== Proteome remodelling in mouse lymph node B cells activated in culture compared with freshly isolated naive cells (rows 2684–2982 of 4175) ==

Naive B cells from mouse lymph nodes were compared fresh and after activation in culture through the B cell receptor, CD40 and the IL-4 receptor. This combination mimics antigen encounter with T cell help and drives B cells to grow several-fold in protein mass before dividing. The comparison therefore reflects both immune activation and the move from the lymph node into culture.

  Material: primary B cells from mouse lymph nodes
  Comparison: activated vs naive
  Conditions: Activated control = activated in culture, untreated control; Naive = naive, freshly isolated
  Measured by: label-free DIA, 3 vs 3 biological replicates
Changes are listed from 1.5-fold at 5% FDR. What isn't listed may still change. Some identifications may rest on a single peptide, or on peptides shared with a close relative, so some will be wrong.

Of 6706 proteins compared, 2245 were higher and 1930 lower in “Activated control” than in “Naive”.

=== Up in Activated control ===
Symbol,Accession,Protein,Fold,Consistent replicates,q
Eif3m,Q99JX4,Eukaryotic translation initiation factor 3 subunit M,2.3-fold,3/3,7e-06
Sde2,Q8K1J5,Splicing regulator SDE2,2.3-fold,3/3,2e-05
Mak16,Q8BGS0,Protein MAK16 homolog,2.3-fold,3/3,3e-05
Ubac1,Q8VDI7,Ubiquitin-associated domain-containing protein 1,2.3-fold,3/3,0.002
Mrpl4,Q9DCU6,Large ribosomal subunit protein uL4m,2.3-fold,3/3,1e-05
Taf1a,P97357,TATA box-binding protein-associated factor RNA polymerase I subunit A,2.3-fold,3/3,0.0006
Polr1f,Q78WZ7,DNA-directed RNA polymerase I subunit RPA43,2.3-fold,3/3,0.0001
Eif3a,P23116,Eukaryotic translation initiation factor 3 subunit A,2.3-fold,3/3,1e-06
Htt,P42859,Huntingtin,2.3-fold,3/3,4e-06
Cep63,Q3UPP8,Centrosomal protein of 63 kDa,2.3-fold,3/3,0.0009
Arap2,Q8BZ05,"Arf-GAP with Rho-GAP domain, ANK repeat and PH domain-containing protein 2",2.3-fold,3/3,0.002
Metap2,O08663,Methionine aminopeptidase 2,2.3-fold,3/3,3e-06
Mrps14,Q9CR88,Small ribosomal subunit protein uS14m,2.3-fold,3/3,0.0001
Hspa8,P63017,Heat shock cognate 71 kDa protein,2.3-fold,3/3,2e-06
Adat2,Q6P6J0,tRNA-specific adenosine deaminase 2,2.3-fold,3/3,0.0002
Rbm34,Q8C5L7,RNA-binding protein 34,2.3-fold,3/3,3e-05
Ankle2,Q6P1H6,Ankyrin repeat and LEM domain-containing protein 2,2.3-fold,3/3,6e-06
Fbrs,Q8R089,Probable fibrosin-1,2.3-fold,3/3,0.002
Ly75,Q60767,Lymphocyte antigen 75,2.3-fold,3/3,0.04
Bax,Q07813,Apoptosis regulator BAX,2.3-fold,3/3,1e-05
Hint1,P70349,Adenosine 5'-monophosphoramidase HINT1,2.3-fold,3/3,0.0003
Mrps21,P58059,Small ribosomal subunit protein bS21m,2.3-fold,3/3,0.0005
Slc4a7,Q8BTY2,Sodium bicarbonate cotransporter 3,2.3-fold,3/3,0.005
Ankrd28,Q505D1,Serine/threonine-protein phosphatase 6 regulatory ankyrin repeat subunit A,2.3-fold,3/3,0.0001
Ero1a,Q8R180,ERO1-like protein alpha,2.3-fold,3/3,2e-05
Nup188,Q6ZQH8,Nucleoporin NUP188,2.3-fold,3/3,0.003
Gtpbp4,Q99ME9,GTP-binding protein 4,2.3-fold,3/3,1e-05
Cct8,P42932,T-complex protein 1 subunit theta,2.3-fold,3/3,3e-06
Rpl34,Q9D1R9,Large ribosomal subunit protein eL34,2.3-fold,3/3,5e-06
Sbno2,Q7TNB8,Protein strawberry notch homolog 2,2.3-fold,3/3,3e-05
Pak1ip1,Q9DCE5,p21-activated protein kinase-interacting protein 1,2.3-fold,3/3,1e-05
Satb1,Q60611,DNA-binding protein SATB1,2.3-fold,3/3,2e-05
Tbrg4,Q91YM4,FAST kinase domain-containing protein 4,2.3-fold,3/3,4e-05
Spout1,Q3UHX9,28S rRNA (uridine-N(3))-methyltransferase,2.3-fold,3/3,4e-05
Vma22,Q8VE99,Vacuolar ATPase assembly protein VMA22,2.3-fold,3/3,5e-06
Ppfia1,B2RXQ2,B2Ppfia1 protein,2.3-fold,3/3,0.0001
Prmt1,Q9JIF0,Protein arginine N-methyltransferase 1,2.3-fold,3/3,3e-06
Ssr1,Q9CY50,Translocon-associated protein subunit alpha,2.3-fold,3/3,6e-06
Nrbf2,Q8VCQ3,Nuclear receptor-binding factor 2,2.3-fold,3/3,0.001
Pola2,P33611,DNA polymerase alpha subunit B,2.3-fold,3/3,0.0006
Ubxn4,Q8VCH8,UBX domain-containing protein 4,2.3-fold,3/3,4e-05
Mlh1,Q9JK91,DNA mismatch repair protein Mlh1,2.3-fold,3/3,4e-05
Rwdd1,Q9CQK7,RWD domain-containing protein 1,2.2-fold,3/3,9e-05
Foxk2,Q3UCQ1,Forkhead box protein K2,2.2-fold,3/3,0.001
Mthfsd,Q3URQ7,Methenyltetrahydrofolate synthase domain-containing protein,2.2-fold,3/3,0.0006
Ice1,E9Q286,Little elongation complex subunit 1,2.2-fold,3/3,0.0006
Eif2b5,Q8CHW4,Translation initiation factor eIF2B subunit epsilon,2.2-fold,3/3,7e-06
Supt7l,Q9CZV5,STAGA complex 65 subunit gamma,2.2-fold,3/3,0.001
Hgh1,Q8C3I8,Protein HGH1 homolog,2.2-fold,3/3,0.0001
Paip1,Q8VE62,Polyadenylate-binding protein-interacting protein 1,2.2-fold,3/3,0.0004
Eny2,Q9JIX0,Transcription and mRNA export factor ENY2,2.2-fold,3/3,0.004
Txndc15,Q6P6J9,Thioredoxin domain-containing protein 15,2.2-fold,3/3,0.0003
Psmc2,P46471,26S proteasome regulatory subunit 7,2.2-fold,3/3,3e-06
Ndufv3,Q8BK30,"NADH dehydrogenase [ubiquinone] flavoprotein 3, mitochondrial",2.2-fold,3/3,0.006
Cct7,P80313,T-complex protein 1 subunit eta,2.2-fold,3/3,4e-06
Nomo1,Q6GQT9,BOS complex subunit NOMO1,2.2-fold,3/3,5e-05
Gpat4,Q8K2C8,Glycerol-3-phosphate acyltransferase 4,2.2-fold,3/3,0.0004
Krr1,Q8BGA5,KRR1 small subunit processome component homolog,2.2-fold,3/3,1e-05
Psmc3,O88685,26S proteasome regulatory subunit 6A,2.2-fold,3/3,4e-06
Tcp1,P11983,T-complex protein 1 subunit alpha,2.2-fold,3/3,4e-06
Pwp1,Q99LL5,Periodic tryptophan protein 1 homolog,2.2-fold,3/3,6e-06
Pex16,Q91XC9,Peroxisomal membrane protein PEX16,2.2-fold,3/3,8e-05
Polr3a,B2RXC6,B2DNA-directed RNA polymerase subunit,2.2-fold,3/3,5e-05
Afg2b,A0A7N9VSG0,ATPase family gene 2 protein homolog B,2.2-fold,3/3,0.0003
Dnajc3,Q91YW3,DnaJ homolog subfamily C member 3,2.2-fold,3/3,0.0003
Col6a1,Q04857,Collagen alpha-1(VI) chain,2.2-fold,3/3,0.04
Ftl1,P29391,Ferritin light chain 1,2.2-fold,3/3,2e-05
Grwd1,Q810D6,Glutamate-rich WD repeat-containing protein 1,2.2-fold,3/3,1e-05
Smcr8,Q3UMB5,Guanine nucleotide exchange protein SMCR8,2.2-fold,3/3,0.004
Utp15,Q8C7V3,U3 small nucleolar RNA-associated protein 15 homolog,2.2-fold,3/3,1e-05
Eif2s3y,Q9Z0N2,"Eukaryotic translation initiation factor 2 subunit 3, Y-linked",2.2-fold,3/3,2e-06
Cct4,P80315,T-complex protein 1 subunit delta,2.2-fold,3/3,7e-06
Rps7,P62082,Small ribosomal subunit protein eS7,2.2-fold,3/3,2e-05
Septin11,Q8C1B7,Septin-11,2.2-fold,3/3,1e-05
Dph2,Q9CR25,2-(3-amino-3-carboxypropyl)histidine synthase subunit 2,2.2-fold,3/3,0.0001
Dnajb11,Q99KV1,DnaJ homolog subfamily B member 11,2.2-fold,3/3,2e-05
Pecr,Q99MZ7,Peroxisomal trans-2-enoyl-CoA reductase,2.2-fold,3/3,0.0002
Ahctf1,Q8CJF7,Protein ELYS,2.2-fold,3/3,4e-06
Hdac6,Q9Z2V5,Protein deacetylase HDAC6,2.2-fold,3/3,0.0003
Eef1d,P57776,Elongation factor 1-delta,2.2-fold,3/3,8e-06
Elp3,Q9CZX0,Elongator complex protein 3,2.2-fold,3/3,9e-06
Dctn6,Q9WUB4,Dynactin subunit 6,2.2-fold,3/3,0.0002
Ccdc6,D3YZP9,Coiled-coil domain-containing protein 6,2.2-fold,3/3,4e-05
Eif2b3,B1AUN2,"B1Eukaryotic translation initiation factor 2B, subunit 3",2.2-fold,3/3,2e-05
Igf2r,Q07113,Cation-independent mannose-6-phosphate receptor,2.2-fold,3/3,1e-05
Ddx51,Q6P9R1,ATP-dependent RNA helicase DDX51,2.2-fold,3/3,5e-05
Slirp,Q9D8T7,"SRA stem-loop-interacting RNA-binding protein, mitochondrial",2.2-fold,3/3,8e-05
Plp2,Q9R1Q7,Proteolipid protein 2,2.2-fold,3/3,2e-05
Dpm3,Q9D1Q4,Dolichol-phosphate mannosyltransferase subunit 3,2.2-fold,3/3,0.001
Mrps15,Q9DC71,Small ribosomal subunit protein uS15m,2.2-fold,3/3,6e-05
Clk2,O35491,Dual specificity protein kinase CLK2,2.2-fold,3/3,0.008
Samd1,D3YXK1,Sterile alpha motif domain-containing protein 1,2.2-fold,3/3,0.0006
Lpp,Q8BFW7,Lipoma-preferred partner homolog,2.2-fold,3/3,3e-05
Dnajb6,O54946,DnaJ homolog subfamily B member 6,2.2-fold,3/3,0.0001
Dis3l2,Q8CI75,DIS3-like exonuclease 2,2.2-fold,3/3,2e-05
Abcf3,Q8K268,ATP-binding cassette sub-family F member 3,2.2-fold,3/3,3e-05
Ube2o,Q6ZPJ3,(E3-independent) E2 ubiquitin-conjugating enzyme UBE2O,2.2-fold,3/3,1e-05
Fto,Q8BGW1,Alpha-ketoglutarate-dependent dioxygenase FTO,2.2-fold,3/3,7e-06
Emc6,Q9CQW0,ER membrane protein complex subunit 6,2.2-fold,3/3,0.0001
Dnmt1,P13864,DNA (cytosine-5)-methyltransferase 1,2.2-fold,3/3,2e-05
Tma16,Q9CR02,Translation machinery-associated protein 16,2.2-fold,3/3,0.0003
Retreg1,Q8VE91,Reticulophagy regulator 1,2.2-fold,3/3,0.0003
Rps19bp1,Q8C6B9,Active regulator of SIRT1,2.2-fold,3/3,6e-05
Gk,Q64516,Glycerol kinase,2.2-fold,3/3,0.0003
Ormdl1,Q921I0,ORM1-like protein 1,2.2-fold,3/3,0.003
Nxn,P97346,Nucleoredoxin,2.2-fold,3/3,0.0003
Vcpkmt,Q8C436,Protein N-lysine methyltransferase METTL21D,2.2-fold,3/3,0.05
Ambra1,A2AH22,Activating molecule in BECN1-regulated autophagy protein 1,2.2-fold,3/3,0.0002
Dhodh,O35435,"Dihydroorotate dehydrogenase (quinone), mitochondrial",2.2-fold,3/3,0.0001
Pcm1,Q9R0L6,Pericentriolar material 1 protein,2.2-fold,3/3,0.0001
Nacc1,Q7TSZ8,Nucleus accumbens-associated protein 1,2.2-fold,3/3,0.0002
Mbd3,Q9Z2D8,Methyl-CpG-binding domain protein 3,2.2-fold,3/3,1e-05
Txn2,P97493,"Thioredoxin, mitochondrial",2.2-fold,3/3,0.004
Ly6e,Q64253,Lymphocyte antigen 6E,2.2-fold,3/3,0.001
Ntmt1,Q8R2U4,N-terminal Xaa-Pro-Lys N-methyltransferase 1,2.2-fold,3/3,4e-05
Rbm12b2,Q66JV4,RNA-binding protein 12B-B,2.2-fold,3/3,6e-05
Galnt2,Q6PB93,Polypeptide N-acetylgalactosaminyltransferase 2,2.2-fold,3/3,0.0002
Xpot,Q9CRT8,Exportin-T,2.1-fold,3/3,0.004
Drg1,P32233,Developmentally-regulated GTP-binding protein 1,2.1-fold,3/3,2e-05
Rbbp7,Q60973,Histone-binding protein RBBP7,2.1-fold,3/3,8e-06
Pus1,Q9WU56,Pseudouridylate synthase 1 homolog,2.1-fold,3/3,8e-06
Uxt,Q9WTZ0,Protein UXT,2.1-fold,3/3,0.0005
Mrps28,Q9CY16,Small ribosomal subunit protein bS1m,2.1-fold,3/3,0.0001
Maea,Q4VC33,E3 ubiquitin-protein transferase MAEA,2.1-fold,3/3,0.0003
H2-Ab1,P14483,"H-2 class II histocompatibility antigen, A beta chain",2.1-fold,3/3,4e-06
Dnaja1,P63037,DnaJ homolog subfamily A member 1,2.1-fold,3/3,3e-05
Txndc12,Q9CQU0,Thioredoxin domain-containing protein 12,2.1-fold,3/3,5e-05
Orc3,Q9JK30,Origin recognition complex subunit 3,2.1-fold,3/3,0.0003
Mrpl28,Q9D1B9,Large ribosomal subunit protein bL28m,2.1-fold,3/3,0.0002
Ergic1,Q9DC16,Endoplasmic reticulum-Golgi intermediate compartment protein 1,2.1-fold,3/3,0.0001
Champ1,Q8K327,Chromosome alignment-maintaining phosphoprotein 1,2.1-fold,3/3,2e-05
Abcf1,Q6P542,ATP-binding cassette sub-family F member 1,2.1-fold,3/3,2e-06
Memo1,Q91VH6,Protein MEMO1,2.1-fold,3/3,3e-05
Csnk1d,Q9DC28,Casein kinase I isoform delta,2.1-fold,3/3,0.003
Tmed5,Q9CXE7,Transmembrane emp24 domain-containing protein 5,2.1-fold,3/3,0.0002
Mef2d,Q63943,Myocyte-specific enhancer factor 2D,2.1-fold,3/3,2e-05
Sec24a,Q3U2P1,Protein transport protein Sec24A,2.1-fold,3/3,0.0009
Mcrip1,Q3UGS4,Mapk-regulated corepressor-interacting protein 1,2.1-fold,3/3,0.003
Rpl3,P27659,Large ribosomal subunit protein uL3,2.1-fold,3/3,3e-06
Rad23a,P54726,UV excision repair protein RAD23 homolog A,2.1-fold,3/3,0.02
Stmn1,P54227,Stathmin,2.1-fold,3/3,0.0008
Ahsa1,Q8BK64,Activator of 90 kDa heat shock protein ATPase homolog 1,2.1-fold,3/3,3e-06
Nup43,P59235,Nucleoporin Nup43,2.1-fold,3/3,0.0002
Naa40,Q8VE10,N-alpha-acetyltransferase 40,2.1-fold,3/3,0.0003
Cacybp,Q9CXW3,Calcyclin-binding protein,2.1-fold,3/3,6e-06
Elp6,Q8BK75,Elongator complex protein 6,2.1-fold,3/3,0.001
Rpl18a,P62717,Large ribosomal subunit protein eL20,2.1-fold,3/3,3e-05
Eif2b4,Q61749,Translation initiation factor eIF2B subunit delta,2.1-fold,3/3,8e-06
Fkbp4,P30416,Peptidyl-prolyl cis-trans isomerase FKBP4,2.1-fold,3/3,8e-06

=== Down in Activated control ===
Symbol,Accession,Protein,Fold,Consistent replicates,q
Hist1h2af,Q8CGP5,Histone H2A type 1-F,2.1-fold,3/3,7e-05
Rida,P52760,2-iminobutanoate/2-iminopropanoate deaminase,2.1-fold,3/3,8e-05
Csk,P41241,Tyrosine-protein kinase CSK,2.1-fold,3/3,3e-06
Tspan13,Q9D8C2,Tetraspanin-13,2.1-fold,3/3,0.02
Dgkz,Q80UP3,Diacylglycerol kinase zeta,2.1-fold,3/3,4e-05
Prkacb,P68181,cAMP-dependent protein kinase catalytic subunit beta,2.1-fold,3/3,3e-05
RtcA,Q9D7H3,RNA 3'-terminal phosphate cyclase,2.1-fold,3/3,0.0001
Prkce,P16054,Protein kinase C epsilon type,2.1-fold,3/3,0.0005
Fmnl1,Q9JL26,Formin-like protein 1,2.1-fold,3/3,2e-05
Cox6c,Q9CPQ1,Cytochrome c oxidase subunit 6C,2.1-fold,3/3,0.0002
Fam76b,Q80XP8,Protein FAM76B,2-fold,3/3,3e-05
Dapp1,Q9QXT1,Dual adapter for phosphotyrosine and 3-phosphotyrosine and 3-phosphoinositide,2-fold,3/3,0.0002
Mavs,Q8VCF0,Mitochondrial antiviral-signaling protein,2-fold,3/3,2e-05
Gpatch8,A2A6A1,G patch domain-containing protein 8,2-fold,3/3,8e-05
Rmc1,Q8VC42,Regulator of MON1-CCZ1 complex,2-fold,3/3,5e-05
Rab4b,Q91ZR1,Ras-related protein Rab-4B,2-fold,3/3,1e-05
B4galnt1,Q09200,"Beta-1,4 N-acetylgalactosaminyltransferase 1",2-fold,3/3,2e-05
Kdm3b,Q6ZPY7,Lysine-specific demethylase 3B,2-fold,3/3,2e-05
Nedd4l,Q8CFI0,E3 ubiquitin-protein ligase NEDD4-like,2-fold,3/3,0.009
Arpc3,Q9JM76,Actin-related protein 2/3 complex subunit 3,2-fold,3/3,5e-06
Clip2,Q9Z0H8,CAP-Gly domain-containing linker protein 2,2-fold,2/2,0.04
Eif1ax,Q8BMJ3,"Eukaryotic translation initiation factor 1A, X-chromosomal",2-fold,3/3,0.0009
Cdkn2aip,Q8BI72,CDKN2A-interacting protein,2-fold,3/3,4e-05
Traf2,P39429,TNF receptor-associated factor 2,2-fold,3/3,5e-05
Hnrnpl,Q8R081,Heterogeneous nuclear ribonucleoprotein L,2-fold,3/3,2e-05
Vps11,Q91W86,Vacuolar protein sorting-associated protein 11 homolog,2-fold,3/3,0.0004
Fkbp11,Q9D1M7,Peptidyl-prolyl cis-trans isomerase FKBP11,2-fold,3/3,0.001
Sptan1,P16546,"Spectrin alpha chain, non-erythrocytic 1",2-fold,3/3,5e-06
P01638,P01638,Ig kappa chain V-V region L6,2-fold,2/2,0.002
Kidins220,A0A1Y7VME9,A0A1Y7Kinase D-interacting substrate 220,2-fold,3/3,0.002
Spcs2,Q9CYN2,Signal peptidase complex subunit 2,2-fold,3/3,2e-05
Plekhm1,Q7TSI1,Pleckstrin homology domain-containing family M member 1,2-fold,2/2,0.001
Wars1,P32921,"Tryptophan--tRNA ligase, cytoplasmic",2-fold,3/3,2e-05
Arhgef1,Q61210,Rho guanine nucleotide exchange factor 1,2-fold,3/3,4e-06
Ctcf,Q61164,Transcriptional repressor CTCF,2-fold,3/3,0.0007
Cotl1,Q9CQI6,Coactosin-like protein,2-fold,3/3,9e-06
Aldh1b1,Q9CZS1,"Aldehyde dehydrogenase X, mitochondrial",2-fold,3/3,7e-06
Brwd1,Q921C3,Bromodomain and WD repeat-containing protein 1,2-fold,3/3,0.002
Pou2f1,P25425,"POU domain, class 2, transcription factor 1",2-fold,3/3,0.01
Cenpp,Q9CZ92,Centromere protein P,2-fold,2/2,0.05
Isg20l2,Q3U1G5,Interferon-stimulated 20 kDa exonuclease-like 2,2-fold,3/3,2e-05
Atp2c1,Q80XR2,Calcium-transporting ATPase type 2C member 1,2-fold,3/3,0.0003
Resf1,Q5DTW7,Retroelement silencing factor 1,2-fold,3/3,0.003
Endog,O08600,"Endonuclease G, mitochondrial",2-fold,3/3,0.0001
Ctu1,Q99J10,Cytoplasmic tRNA 2-thiolation protein 1,2-fold,2/2,0.003
Tmod3,Q9JHJ0,Tropomodulin-3,2-fold,3/3,2e-05
H3c1,P68433,Histone H3.1,2-fold,3/3,2e-05
Scpep1,Q920A5,Retinoid-inducible serine carboxypeptidase,2-fold,3/3,0.0001
Apoh,Q01339,Beta-2-glycoprotein 1,2-fold,3/3,0.04
Nbas,E9Q411,E9Neuroblastoma amplified sequence,2-fold,3/3,0.0002
Uros,P51163,Uroporphyrinogen-III synthase,2-fold,3/3,0.0007
Ptgr3,Q8BGC4,Prostaglandin reductase-3,2-fold,3/3,3e-05
Helz2,E9QAM5,3'-5' exoribonuclease HELZ2,2-fold,3/3,8e-06
Osbpl2,Q8BX94,Oxysterol-binding protein-related protein 2,2-fold,3/3,0.0005
Wdr11,Q8K1X1,WD repeat-containing protein 11,2-fold,3/3,0.0001
Vps39,Q8R5L3,Vam6/Vps39-like protein,2-fold,3/3,2e-05
Gatd1,Q8BFQ8,Glutamine amidotransferase-like class 1 domain-containing protein 1,2-fold,3/3,0.0001
Ccar2,Q8VDP4,Cell cycle and apoptosis regulator protein 2,2-fold,3/3,1e-05
Gyg1,Q9R062,Glycogenin-1,2-fold,3/3,0.0002
Elf4,Q9Z2U4,ETS-related transcription factor Elf-4,2-fold,3/3,0.004
Eml3,Q8VC03,Echinoderm microtubule-associated protein-like 3,2-fold,3/3,3e-05
Tpk1,Q9R0M5,Thiamine pyrophosphokinase 1,2-fold,3/3,0.0002
Thap12,Q9CUX1,52 kDa repressor of the inhibitor of the protein kinase,2-fold,3/3,0.006
Eif1b,Q9CXU9,Eukaryotic translation initiation factor 1b,2-fold,3/3,0.003
Wdr1,O88342,WD repeat-containing protein 1,2-fold,3/3,6e-06
Snrpb2,Q9CQI7,U2 small nuclear ribonucleoprotein B'',2-fold,3/3,0.0002
Zmiz2,Q8CIE2,Zinc finger MIZ domain-containing protein 2,2-fold,3/3,0.0002
Arhgdib,Q61599,Rho GDP-dissociation inhibitor 2,2-fold,3/3,0.0002
Cycs,P62897,"Cytochrome c, somatic",2-fold,3/3,8e-05
Mtarc2,Q922Q1,Mitochondrial amidoxime reducing component 2,2-fold,3/3,8e-06
Mllt6,B1AR09,B1Myeloid/lymphoid or mixed-lineage leukemia,2-fold,3/3,0.002
Mtch2,Q791V5,Mitochondrial carrier homolog 2,2-fold,3/3,4e-05
Scamp2,Q9ERN0,Secretory carrier-associated membrane protein 2,2-fold,3/3,0.002
Cnot11,Q9CWN7,CCR4-NOT transcription complex subunit 11,2-fold,3/3,0.0005
Plec,Q9QXS1,Plectin,2-fold,3/3,8e-06
Sipa1,P46062,Signal-induced proliferation-associated protein 1,2-fold,3/3,1e-05
Cdk12,Q14AX6,Cyclin-dependent kinase 12,2-fold,3/3,0.0006
Prkcb,P68404,Protein kinase C beta type,2-fold,3/3,8e-05
Stx7,O70439,Syntaxin-7,2-fold,3/3,0.0001
Dpp7,Q9ET22,Dipeptidyl peptidase 2,2-fold,3/3,0.003
Srsf7,Q8BL97,Serine/arginine-rich splicing factor 7,2-fold,3/3,2e-05
Saal1,Q9D2C2,Protein SAAL1,2-fold,3/3,7e-05
Aldh4a1,Q8CHT0,"Delta-1-pyrroline-5-carboxylate dehydrogenase, mitochondrial",2-fold,3/3,0.0001
Flad1,Q8R123,FAD synthase,2-fold,3/3,0.0006
Elf2,Q9JHC9,ETS-related transcription factor Elf-2,2-fold,3/3,0.0004
Pc,Q05920,"Pyruvate carboxylase, mitochondrial",2-fold,3/3,0.002
Plcl2,Q8K394,Inactive phospholipase C-like protein 2,2-fold,3/3,6e-05
Capn1,O35350,Calpain-1 catalytic subunit,2-fold,3/3,1e-05
Tinf2,Q9QXG9,TERF1-interacting nuclear factor 2,2-fold,3/3,0.03
Numa1,E9Q7G0,Nuclear mitotic apparatus protein 1,2-fold,3/3,1e-05
Dennd2d,Q91VV4,DENN domain-containing protein 2D,2-fold,3/3,0.001
Bcas3,Q8CCN5,BCAS3 microtubule associated cell migration factor,2-fold,3/3,0.002
Mdh1,P14152,"Malate dehydrogenase, cytoplasmic",2-fold,3/3,9e-06
Dhx40,Q6PE54,Probable ATP-dependent RNA helicase DHX40,2-fold,3/3,0.002
Itpr1,P11881,"Inositol 1,4,5-trisphosphate-gated calcium channel ITPR1",2-fold,3/3,4e-05
Tap2,P36371,Antigen peptide transporter 2,2-fold,3/3,7e-06
Ptp4a2,O70274,Protein tyrosine phosphatase type IVA 2,2-fold,3/3,3e-05
Celf1,P28659,CUGBP Elav-like family member 1,2-fold,3/3,4e-05
Macroh2a1,Q9QZQ8,Core histone macro-H2A.1,2-fold,3/3,3e-05
Sting1,Q3TBT3,Stimulator of interferon genes protein,2-fold,3/3,2e-05
Nsun6,Q7TS68,tRNA (cytosine(72)-C(5))-methyltransferase NSUN6,2-fold,3/3,0.003
Wdfy4,E9Q2M9,WD repeat- and FYVE domain-containing protein 4,2-fold,3/3,4e-06
Arih2,Q9Z1K6,E3 ubiquitin-protein ligase ARIH2,1.9-fold,3/3,0.0002
Lsp1,P19973,Lymphocyte-specific protein 1,1.9-fold,3/3,4e-05
Plrg1,Q922V4,Pleiotropic regulator 1,1.9-fold,3/3,2e-05
Esyt1,Q3U7R1,Extended synaptotagmin-1,1.9-fold,3/3,2e-05
Dek,Q7TNV0,Protein DEK,1.9-fold,3/3,2e-05
Arhgef7,Q9ES28,Rho guanine nucleotide exchange factor 7,1.9-fold,3/3,2e-05
Nabp2,Q8R2Y9,SOSS complex subunit B1,1.9-fold,3/3,0.003
Dhx34,Q9DBV3,Probable ATP-dependent RNA helicase DHX34,1.9-fold,3/3,0.005
Nfatc3,P97305,"Nuclear factor of activated T-cells, cytoplasmic 3",1.9-fold,3/3,9e-05
Gpkow,Q56A08,G-patch domain and KOW motifs-containing protein,1.9-fold,3/3,3e-05
Sirt5,Q8K2C6,"NAD-dependent protein deacylase sirtuin-5, mitochondrial",1.9-fold,3/3,0.007
Trim65,Q8BFW4,E3 ubiquitin-protein ligase TRIM65,1.9-fold,3/3,0.0005
Foxk1,P42128,Forkhead box protein K1,1.9-fold,3/3,8e-05
Vps13c,Q8BX70,Intermembrane lipid transfer protein VPS13C,1.9-fold,3/3,0.0001
Stat1,P42225,Signal transducer and activator of transcription 1,1.9-fold,3/3,1e-05
Ankrd10,Q99LW0,Ankyrin repeat domain-containing protein 10,1.9-fold,3/3,0.02
Igf2,P09535,Insulin-like growth factor 2,1.9-fold,3/3,0.0005
Gsn,P13020,Gelsolin,1.9-fold,3/3,3e-05
Rnf31,Q924T7,E3 ubiquitin-protein ligase RNF31,1.9-fold,3/3,0.0001
Prkar2a,P12367,cAMP-dependent protein kinase type II-alpha regulatory subunit,1.9-fold,3/3,0.006
Wdr81,Q5ND34,WD repeat-containing protein 81,1.9-fold,3/3,4e-05
Usp6nl,Q80XC3,USP6 N-terminal-like protein,1.9-fold,3/3,0.008
Dnttip1,Q99LB0,Deoxynucleotidyltransferase terminal-interacting protein 1,1.9-fold,3/3,0.0001
Slc25a12,Q8BH59,"Electrogenic aspartate/glutamate antiporter SLC25A12, mitochondrial",1.9-fold,3/3,7e-06
Lmnb1,P14733,Lamin-B1,1.9-fold,3/3,2e-05
Iglc2,P01844,Ig lambda-2 chain C region,1.9-fold,3/3,0.05
Atp11b,Q6DFW5,Phospholipid-transporting ATPase IF,1.9-fold,3/3,0.03
Mboat7,Q8CHK3,Membrane-bound acylglycerophosphatidylinositol O-acyltransferase MBOAT7,1.9-fold,3/3,0.0002
Hgsnat,Q3UDW8,Heparan-alpha-glucosaminide N-acetyltransferase,1.9-fold,3/3,0.0006
Parp2,O88554,Poly [ADP-ribose] polymerase 2,1.9-fold,3/3,0.0001
Pck2,Q8BH04,"Phosphoenolpyruvate carboxykinase [GTP], mitochondrial",1.9-fold,3/3,3e-05
Usp3,Q91W36,Ubiquitin carboxyl-terminal hydrolase 3,1.9-fold,3/3,0.002
Ing3,Q8VEK6,Inhibitor of growth protein 3,1.9-fold,3/3,0.003
Ago2,Q8CJG0,Protein argonaute-2,1.9-fold,3/3,1e-05
Napg,Q9CWZ7,Gamma-soluble NSF attachment protein,1.9-fold,3/3,2e-05
Phf12,Q5SPL2,PHD finger protein 12,1.9-fold,3/3,0.005
Pnkp,Q9JLV6,Bifunctional polynucleotide phosphatase/kinase,1.9-fold,3/3,7e-06
Gfm2,Q8R2Q4,"Ribosome-releasing factor 2, mitochondrial",1.9-fold,3/3,0.0009
Fyn,P39688,Tyrosine-protein kinase Fyn,1.9-fold,3/3,0.0009
Nat2,P50295,Arylamine N-acetyltransferase 2,1.9-fold,3/3,3e-05
Idh3b,Q91VA7,Q91Isocitrate dehydrogenase,1.9-fold,3/3,0.0001
Tap1,P21958,Antigen peptide transporter 1,1.9-fold,3/3,3e-05
Ccdc71l,E9Q4T4,E9Q4Coiled-coil domain containing 71 like,1.9-fold,3/3,0.01
Pou2f2,Q00196,"POU domain, class 2, transcription factor 2",1.9-fold,3/3,5e-05
Ppm1b,P36993,Protein phosphatase 1B,1.9-fold,3/3,0.0003
Mndal,D0QMC3,Myeloid cell nuclear differentiation antigen-like protein,1.9-fold,3/3,7e-05
Btk,P35991,Tyrosine-protein kinase BTK,1.9-fold,3/3,1e-05
Pnp,P23492,Purine nucleoside phosphorylase,1.9-fold,3/3,8e-06